## CST4 Cystatin-S in Homo sapiens

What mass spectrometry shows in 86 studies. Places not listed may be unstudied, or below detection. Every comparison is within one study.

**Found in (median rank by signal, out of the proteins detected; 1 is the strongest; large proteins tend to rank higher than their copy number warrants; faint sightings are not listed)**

- tear fluid and conjunctival cells	rank 6 of 1100 (1 study)
- dental plaque (microbial community with Homo sapiens)	rank 13 of 2500 (1 study)
- ocular surface	rank 11 of 1600 (1 study)
- tear fluid	rank 14 of 1800 (9 studies, middle half 7 to 31)
- saliva	rank 12 of 520 (17 studies, middle half 9 to 21)
- seminal plasma	rank 12 of 460 (2 studies, 4 to 20)
- saliva (microbial community with Homo sapiens)	rank 26 of 1200 (2 studies, 14 to 38)
- sputum	rank 38 of 960 (5 studies, 19 to 200)
- semen	rank 52 of 1300 (2 studies, 4 to 99)
- salivary gland stones	rank 30 of 190 (2 studies, 27 to 34)
- buccal epithelial cells	rank 65 of 440 (1 study)
- gingival crevicular fluid (Homo sapiens with microbial community)	rank 180 of 2500 (1 study)
- inner limiting membrane	rank 120 of 670 (1 study)
- gingival crevicular fluid	rank 190 of 880 (1 study)
- epiretinal membrane	rank 220 of 1200 (1 study)
- urine	rank 380 of 2000 (5 studies, 150 to 570)
- bronchoalveolar lavage fluid	rank 470 of 1900 (2 studies, 190 to 740)
- nasal secretions	rank 400 of 1400 (1 study)
- municipal wastewater influent (microbial community with Homo sapiens)	rank 1200 of 9000 (1 study)
- endometrial organoids	rank 500 of 1100 (1 study)
- sweat	rank 490 of 920 (2 studies, 480 to 500)
- transplanted colon organoids	rank 1200 of 4700 (1 study)
- Huh7 cells (Homo sapiens with Severe acute respiratory syndrome coronavirus 2)	rank 1300 of 4200 (1 study)
- maternal-fetal contact region	rank 710 of 1200 (1 study)
- sperm	rank 1100 of 2600 (5 studies, 18 to 4600)
- blood platelets	rank 1000 of 1900 (1 study)
- skeletal muscle fibers	rank 1100 of 2200 (1 study)
- glomerulus	rank 1200 of 1900 (1 study)
- uterine fluid	rank 1500 of 2400 (1 study)
- colon organoids	rank 4300 of 7500 (1 study)

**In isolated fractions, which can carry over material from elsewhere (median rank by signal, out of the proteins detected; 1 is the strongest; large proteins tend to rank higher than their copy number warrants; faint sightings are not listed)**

- HCC4006 cells, culture medium	rank 15 of 850 (1 study)
- dental calculus, insoluble fraction (microbial community with Homo sapiens)	rank 25 of 290 (1 study)
- salivary pellicle, 3-min pellicle	rank 81 of 440 (1 study)
- MDA-MB-231 cells, culture medium	rank 220 of 2000 (3 studies, 180 to 680)
- salivary pellicle, pellicle	rank 110 of 450 (1 study)
- SW480 cells, culture medium	rank 400 of 5100 (1 study)
- saliva, extracellular vesicles	rank 190 of 900 (2 studies, 63 to 320)
- spinal microtissues, culture medium	rank 230 of 830 (1 study)
- Jurkat cells, SMA-resistant membranes	rank 360 of 1500 (1 study)
- MCF7 cells, extracellular vesicles	rank 680 of 2600 (1 study)

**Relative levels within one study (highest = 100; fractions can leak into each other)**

- HuH-6 cells 100
- Huh-6 cells 100

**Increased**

- trastuzumab-resistant vs parental, in human BT-474 breast cancer cells: 3.1×
- subarachnoid hemorrhage vs control, in cerebrospinal fluid from human patients: 2.5× (n=4)
- STM METTL3 inhibitor vs DMSO, in secreted proteins in conditioned medium of cultured human cells: 1.9× (n=4)
- palbociclib (7 days) vs DMSO, in serum-containing medium, in human MDA-MB-231 breast cancer cells: 1.5× (n=2)
- palbociclib (7 days) vs DMSO, serum-free medium for the last 24 h, in human MDA-MB-231 breast cancer cells: 1.8× (n=3)
- palbociclib (7 days) vs DMSO, in serum-free culture medium of human MDA-MB-231 breast cancer cells: 1.8× (n=3)
- 0.45 um filtration vs non-processed, in stimulated whole saliva pooled from healthy adult volunteers: 2.4× (n=3)
- CKD stage 5 vs CKD stage 1, in urine of adult people: 3.7× (n=9)

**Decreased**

- day 60 vs day 5 of maturation, cTnC D65A mutant, in human iPSC-derived cardiomyocytes: 12× (n=3)
- fixed for 24 h (0.3) vs fresh, in single human MDA cells: 1.5× (n=19)
- Plasmax vs DMEM culture medium, in human MDA-MB-231BR breast cancer cells: quantified only in DMEM (n=3)

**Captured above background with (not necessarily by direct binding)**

- streptolysin O pull-down vs GFP alone, undiluted plasma, in Strep-Tactin pull-downs from pooled human blood plasma: quantified only in SLO undiluted (n=3, technical repeats)